**CNAG_04757 Mitochondrial protein, Cryptococcus neoformans [J9W0B4]**

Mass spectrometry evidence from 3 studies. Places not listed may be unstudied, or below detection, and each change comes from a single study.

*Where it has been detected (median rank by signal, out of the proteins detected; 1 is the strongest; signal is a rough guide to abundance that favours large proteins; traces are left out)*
cultured cells | no. 1200 of 2700 (3 studies, 280 to 1300)

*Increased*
DMEM at 37°C and 5% CO2 vs YPD at 30°C, wild type, in Cryptococcus neoformans KN99 cells: 2.8× (n=4)

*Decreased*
hypervirulent isolate UgCl422 vs reference strain KN99α, in Cryptococcus neoformans serotype A strains cultured in YPD broth: 2× (n=4)